Phospholysine phosphohistidine inorganic pyrophosphate phosphatase (LHPP) in Felis catus [A0ABI7WQA4]

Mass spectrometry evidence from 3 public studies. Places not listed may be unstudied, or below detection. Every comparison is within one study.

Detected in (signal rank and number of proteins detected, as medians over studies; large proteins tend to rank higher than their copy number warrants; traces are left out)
connective tissue — rank 450 of 1800 (1 study)
skeletal muscle — rank 620 of 2100 (1 study)
brain — rank 610 of 1300 (1 study)
renal medulla — rank 960 of 2400 (1 study)
renal cortex — rank 1100 of 2600 (1 study)